## Os08g0566600 Os08g0566600 protein in Oryza sativa

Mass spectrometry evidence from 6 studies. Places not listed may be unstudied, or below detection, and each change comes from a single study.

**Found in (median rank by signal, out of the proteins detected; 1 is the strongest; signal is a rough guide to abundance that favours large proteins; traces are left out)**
- leaf [rank 1400 of 6800 (4 studies, 280 to 5500)]
- seedling [rank 1400 of 4200 (1 study)]
- shoot (Oryza sativa with Rhizoctonia solani) [rank 2800 of 4300 (1 study)]
- shoot [rank 3000 of 4300 (1 study)]